# Axonemal dynein light chain, putative (LDBPK_040690), Leishmania donovani

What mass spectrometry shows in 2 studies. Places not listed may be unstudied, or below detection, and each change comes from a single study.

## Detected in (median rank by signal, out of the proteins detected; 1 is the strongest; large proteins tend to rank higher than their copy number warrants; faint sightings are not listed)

- cultured cells; #2500 of 5800 (2 studies, 2200 to 2800)

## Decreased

- Leishmania donovani ornithine decarboxylase deletion (del-odc) promastigotes; 48 h putrescine starvation vs putrescine-supplemented 0 h: 2.4-fold (n=3)
- Leishmania donovani spermidine synthase deletion (del-spdsyn) promastigotes; 48 h spermidine starvation vs spermidine-supplemented 0 h: 1.3-fold (n=3)